Title: Homo sapiens ZWILCH, Protein zwilch homolog (entries 1 to 185 of 370)

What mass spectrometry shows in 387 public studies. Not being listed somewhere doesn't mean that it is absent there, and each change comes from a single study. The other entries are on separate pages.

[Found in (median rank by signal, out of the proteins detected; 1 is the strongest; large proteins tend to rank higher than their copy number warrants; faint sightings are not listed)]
IMR-32 cells  rank 1100 of 3200 (1 study)
NCI-H1568 cells  rank 1800 of 7200 (1 study)
NCI-H660 cells  rank 2100 of 9500 (1 study)
TIG-3 cells  rank 1800 of 6700 (1 study)
cervical squamous cell carcinoma cells  rank 1800 of 6300 (1 study)
A549 cells (Homo sapiens with Simian adenovirus Y25 with Severe acute respiratory syndrome coronavirus 2)  rank 1900 of 6400 (1 study)
jejunal mucosa  rank 1900 of 6400 (1 study)
NALM-6 cells  rank 2200 of 8100 (1 study)
COR-L24 cells  rank 2200 of 8500 (1 study)
jejunal enterocytes  rank 2000 of 6200 (1 study)
THP-1 macrophages (Homo sapiens with Vaccinia virus)  rank 2200 of 7200 (1 study)
Ewing sarcoma xenograft tumors (Homo sapiens with Mus musculus)  rank 2000 of 5600 (1 study)
iPSC-derived neurons  rank 2300 of 6900 (3 studies, 1800 to 4800)
LNCaP AI cells  rank 2300 of 6700 (1 study)
cultured cancer cells  rank 2500 of 8300 (1 study)
LM2 cells  rank 2400 of 7400 (1 study)
RC-K8 cells  rank 2500 of 7800 (1 study)
giant cell tumor of bone cells  rank 2400 of 7000 (1 study)
T-ALL cells  rank 2500 of 7500 (1 study)
THP-1 macrophages  rank 2100 of 5100 (2 studies, 1900 to 2300)
endothelial colony forming cells  rank 2700 of 8300 (1 study)
T24 cells  rank 2700 of 7700 (2 studies, 1800 to 3600)
cancer cell lines  rank 2500 of 6600 (1 study)
HMC3 cells  rank 2800 of 8200 (1 study)
soleus muscle  rank 2400 of 5800 (1 study)
hESC-derived organoids  rank 2700 of 7200 (1 study)
H460 cells  rank 1700 of 3000 (1 study)
colorectal cancer organoids  rank 2600 of 6200 (1 study)
U2OS cells  rank 2600 of 5900 (14 studies, middle half 2400 to 3100)
HEL cells  rank 2500 of 5500 (1 study)
HFFF-TERT fibroblasts (Homo sapiens with Vaccinia virus)  rank 2800 of 6900 (2 studies, 2000 to 3600)
22Rv1 cells  rank 2700 of 6300 (4 studies, 1500 to 3500)
glioblastoma cells  rank 2900 of 7200 (1 study)
CD8+ T cells  rank 1800 of 2900 (1 study)
SUM159PT cells  rank 2800 of 6800 (2 studies, 2200 to 3400)
HAP1 cells  rank 2900 of 7100 (9 studies, middle half 2700 to 3400)
testis  rank 2600 of 5700 (1 study)
AsPC-1 cells  rank 2800 of 6700 (1 study)
induced pluripotent stem cells  rank 3000 of 7800 (13 studies, middle half 2600 to 3600)
liver sinusoidal endothelial cells  rank 2800 of 6800 (1 study)
hTERT RPE-1 cells  rank 3100 of 7800 (2 studies, 3000 to 3100)
ovarian clear cell carcinoma cells  rank 2700 of 6100 (1 study)
KM12L4a cells  rank 2600 of 5600 (1 study)
UM-UC-3 cells  rank 2300 of 4100 (2 studies, 2100 to 2500)
HFFF-TERT fibroblasts  rank 2900 of 6900 (2 studies, 2200 to 3700)
AC16 cells  rank 2900 of 6500 (2 studies, 2400 to 3400)
A549-hACE2 cells (Homo sapiens with Severe acute respiratory syndrome coronavirus 2)  rank 3000 of 6700 (1 study)
Panc-1 cells  rank 2900 of 6600 (5 studies, 2300 to 4300)
Panc 10.05 cells  rank 2700 of 5500 (1 study)
GP2d cells  rank 2900 of 6200 (1 study)
NT2-D1 cells  rank 2500 of 4800 (1 study)
HFFF-TERT fibroblasts (Homo sapiens with human cytomegalovirus)  rank 2800 of 5800 (1 study)
cultured breast cell line  rank 3100 of 6900 (1 study)
osteosarcoma cells  rank 3100 of 7100 (1 study)
A549-hACE2 cells  rank 3000 of 6700 (1 study)
Flp-In 293 cells  rank 3200 of 7700 (1 study)
1321N1 cells  rank 3900 of 11000 (1 study)
lymphoma cell lines  rank 3600 of 9100 (1 study)
prostate cancer cells  rank 3700 of 9600 (1 study)
Ramos cells  rank 3000 of 6600 (3 studies, 2800 to 3600)
K562 cells  rank 3100 of 6900 (16 studies, middle half 2800 to 3600)
OECM-1 cells  rank 3100 of 6700 (1 study)
MAST109 cells  rank 3600 of 8700 (1 study)
Ishikawa cells  rank 3200 of 6800 (1 study)
SaOS-2 cells  rank 3200 of 7000 (1 study)
cancer-associated fibroblasts  rank 3100 of 6400 (1 study)
H9 embryonic stem cells  rank 2600 of 4600 (1 study)
stem cell-derived cerebral organoids  rank 2900 of 5600 (1 study)
embryonic stem cells  rank 3500 of 8100 (4 studies, 2900 to 3900)
A673 cells  rank 3100 of 6300 (1 study)
LNCaP cells  rank 3200 of 6600 (3 studies, 2000 to 3900)
umbilical vein endothelial cells  rank 3100 of 6500 (1 study)
glioma stem cells  rank 3600 of 8500 (2 studies, 2500 to 4800)
Mast97 cells  rank 3700 of 8700 (1 study)
A2780 cells  rank 3400 of 7600 (2 studies, 3100 to 3700)
HEK293T cells  rank 3200 of 6400 (24 studies, middle half 2500 to 3700)
low-grade serous ovarian cancer cells  rank 2300 of 3400 (1 study)
MelJuSo cells  rank 3200 of 6700 (1 study)
MIA PaCa-2 cells  rank 3300 of 7000 (3 studies, 2800 to 5000)
H441 cells  rank 3500 of 7700 (2 studies, 2900 to 4100)
keratinocytes  rank 2600 of 4200 (1 study)
1BR3-hTERT cells  rank 3500 of 7400 (1 study)
T cells  rank 2700 of 4400 (1 study)
A549 cells (Homo sapiens with Human adenovirus C serotype 5)  rank 3000 of 5600 (1 study)
foreskin fibroblasts  rank 3800 of 9000 (1 study)
pancreas  rank 3200 of 6200 (1 study)
renal proximal tubular epithelial cells (Homo sapiens with BK polyomavirus)  rank 3500 of 7500 (1 study)
HaCaT cells (Homo sapiens with Human alphaherpesvirus 1)  rank 3300 of 6600 (1 study)
HEK293 Flp-In cells  rank 3800 of 8400 (1 study)
KM12SM cells  rank 3400 of 6700 (1 study)
fibroblasts  rank 3600 of 7300 (3 studies, 2800 to 4600)
293T cells  rank 3700 of 7600 (1 study)
LS1034 cells  rank 3700 of 7900 (1 study)
293T cells (Homo sapiens with Severe acute respiratory syndrome coronavirus 2)  rank 3700 of 7600 (1 study)
bone marrow mesenchymal stem cells  rank 3600 of 7100 (1 study)
MEL202 R625G-DEG cells  rank 3800 of 7900 (1 study)
Flp-In T-REx 293 cells  rank 3900 of 8300 (1 study)
fibroblasts (Homo sapiens with Murine respirovirus)  rank 3600 of 7300 (1 study)
OCI-Ly1 cells  rank 3800 of 7900 (1 study)
pancreatic stellate cells  rank 2800 of 4200 (1 study)
THP-1 cells  rank 3300 of 6000 (2 studies, 2600 to 4100)
GAMG cells  rank 3600 of 7000 (2 studies, 3300 to 3900)
HaCaT cells  rank 4000 of 8400 (3 studies, 3400 to 4100)
SH-SY5Y cells  rank 3900 of 8000 (10 studies, middle half 3500 to 4200)
H1299 cells  rank 3800 of 7500 (2 studies, 3700 to 3800)
A375 cells  rank 3400 of 6200 (7 studies, 2600 to 4800)
SKOV3-IP1 cells  rank 3500 of 6300 (1 study)
Ewing sarcoma cells  rank 3700 of 7300 (1 study)
HEK293 cells  rank 3800 of 7500 (20 studies, middle half 3000 to 4500)
HPAC cells  rank 3400 of 6100 (1 study)
renal proximal tubular epithelial cells  rank 3800 of 7500 (1 study)
Huh7 cells (Homo sapiens with Severe acute respiratory syndrome coronavirus 2)  rank 3800 of 7600 (1 study)
EGI-1 cells  rank 3400 of 5800 (1 study)
WM239A cells  rank 3800 of 7200 (1 study)
SK-N-BE(2) cells  rank 3600 of 6600 (2 studies, 3400 to 3800)
SW480 cells  rank 4000 of 8200 (4 studies, 3900 to 5100)
trophectoderm-like cells  rank 4100 of 8600 (1 study)
dermal microvascular endothelial cells  rank 3700 of 6700 (2 studies, 3000 to 4400)
BJ-5ta cells  rank 3600 of 6400 (1 study)
HUVEC-CS cells  rank 3500 of 5900 (1 study)
BT-474 cells  rank 4000 of 8000 (2 studies, 3800 to 4200)
2-cell embryo  rank 3500 of 6100 (1 study)
HT-1080 cells  rank 4100 of 8200 (3 studies, 3300 to 4200)
SK-N-BE(2) cells (Homo sapiens with Human alphaherpesvirus 3)  rank 3400 of 5600 (1 study)
Calu-3 cells (Homo sapiens with Severe acute respiratory syndrome coronavirus 2)  rank 3900 of 7400 (3 studies, 3600 to 4400)
HL-60 cells  rank 3400 of 5600 (2 studies, 3100 to 3600)
KCNR cells  rank 4200 of 8700 (1 study)
KM12 cells  rank 3400 of 5500 (2 studies, 2100 to 4600)
U1 cells (Homo sapiens with Human immunodeficiency virus 1)  rank 3600 of 6400 (1 study)
DLD-1 cells  rank 4400 of 9300 (2 studies, 3300 to 5400)
DU145 cells  rank 3600 of 6200 (2 studies, 2800 to 4400)
MOLT-4 cells  rank 3600 of 6100 (1 study)
A549 cells  rank 3800 of 6900 (17 studies, middle half 2800 to 4300)
SK-N-BE(2)-C cells  rank 3200 of 4700 (1 study)
DAOY cells  rank 3500 of 5900 (2 studies, 3300 to 3800)
TEX cells  rank 3800 of 6800 (1 study)
SCaBER cells  rank 3400 of 5400 (1 study)
HCCLM3 cells  rank 3500 of 5800 (1 study)
brain endothelial cells  rank 4300 of 8500 (1 study)
RS4;11 cells  rank 3500 of 5800 (1 study)
PC-3 cells  rank 4100 of 7500 (5 studies, 2800 to 4400)
A549 cells (Homo sapiens with Influenza A virus)  rank 4400 of 8800 (2 studies)
T47D cells  rank 3400 of 5300 (2 studies, 3300 to 3600)
HLE-B3 cells  rank 3200 of 4600 (1 study)
ML-2 cells  rank 3600 of 5800 (1 study)
osteoblasts  rank 4000 of 7100 (1 study)
Caco-2 cells  rank 4000 of 7100 (2 studies, 3800 to 4200)
MV4-11 cells  rank 4100 of 7400 (3 studies, 3300 to 4600)
Jurkat cells  rank 4100 of 7500 (7 studies, 3800 to 5000)
U251 cells  rank 3900 of 6600 (2 studies, 3700 to 4100)
T-REx-293 cells  rank 4000 of 7100 (2 studies, 3400 to 4600)
MM.1S cells  rank 4000 of 7000 (3 studies, 2800 to 4600)
MDA-MB-231 cells  rank 3800 of 6400 (11 studies, middle half 2700 to 4100)
ES-2 cells  rank 3400 of 4800 (1 study)
BLM cells  rank 4300 of 7700 (1 study)
BE(2)-C cells  rank 4200 of 7400 (1 study)
GSC456 glioblastoma stem cells  rank 4100 of 7000 (1 study)
A549-ACE2 cells  rank 3800 of 6000 (2 studies, 3700 to 3900)
luminal progenitor cells  rank 3700 of 5800 (1 study)
melanoma cells  rank 4200 of 7400 (1 study)
K029A cells  rank 4000 of 6600 (1 study)
HT-29 cells  rank 4700 of 9100 (3 studies, 4300 to 5200)
SW620 cells  rank 4000 of 6800 (3 studies, 4000 to 4500)
Caco-2 cells (Homo sapiens with Severe acute respiratory syndrome coronavirus 2)  rank 4200 of 7400 (1 study)
A549-ACE2 cells (Homo sapiens with Severe acute respiratory syndrome coronavirus 2)  rank 3800 of 6000 (2 studies, 3800 to 3900)
U937 cells  rank 4100 of 6800 (2 studies, 3600 to 4600)
RKO cells  rank 4000 of 6500 (2 studies, 3400 to 4700)
JJN-3 cells  rank 4600 of 8400 (1 study)
neural stem cells  rank 4600 of 8400 (2 studies, 4000 to 5100)
A549-ACE2 cells (Homo sapiens with Severe acute respiratory syndrome-related coronavirus)  rank 3800 of 5700 (1 study)
MCF7 and T47D cells  rank 4300 of 7400 (1 study)
U-87 MG cells  rank 4500 of 7900 (2 studies, 4400 to 4500)
HCT116 cells  rank 4100 of 6700 (9 studies, middle half 4000 to 5200)
Huh7 cells (Homo sapiens with SARS coronavirus)  rank 4000 of 6500 (1 study)
aortic endothelial cells  rank 4700 of 8600 (1 study)
MDA-MB-231-LM2 cells  rank 3800 of 5600 (1 study)
MCF-7 cells  rank 4500 of 7800 (10 studies, middle half 3800 to 4800)
MDA-MB-468 cells  rank 5300 of 11000 (1 study)
Calu-3 cells  rank 4400 of 7400 (2 studies, 4000 to 4800)
urothelial cells  rank 4400 of 7500 (1 study)
colon organoids  rank 4200 of 6800 (1 study)
A375R cells  rank 3800 of 5600 (1 study)
OE33 cells  rank 3800 of 5500 (1 study)
BT-20 cells  rank 4600 of 8100 (1 study)
fibroblasts (Homo sapiens with human cytomegalovirus)  rank 4200 of 6600 (1 study)